**thoc-1, THO Complex (Transcription factor/nuclear export) subunit, Caenorhabditis elegans**

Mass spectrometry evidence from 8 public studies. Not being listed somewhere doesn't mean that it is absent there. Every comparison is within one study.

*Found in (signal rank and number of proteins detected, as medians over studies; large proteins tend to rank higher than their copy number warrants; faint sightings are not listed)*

whole animal: #1900 of 5500 (2 studies, 1200 to 2700)
young adult: #2800 of 5400 (1 study)
whole organism: #3300 of 5300 (1 study)
whole body: #3300 of 5000 (2 studies, 3000 to 3600)

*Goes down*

added Sip1 vs no added chaperone, in insoluble fraction of lysate from non-synchronized hsp-17 deletion Caenorhabditis elegans heated at 37 °C: 2.7-fold (n=4)
daf-2(e1370) vs wild type, both at day 15 of adulthood, in whole adult C. elegans worms: quantified only in WT day 15 (n=4)

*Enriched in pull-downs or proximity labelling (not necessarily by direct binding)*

unmodified C RNA bait vs beads only, in streptavidin bead pull-downs from gravid adult Caenorhabditis elegans lysate: quantified only in unmodified C (n=3)
Sip1 pull-down vs pre-immune serum control, at 20 °C, in antiserum co-immunoprecipitations from lysate of mixed-stage Caenorhabditis elegans worms: quantified only in Sip1 20 °C (n=3)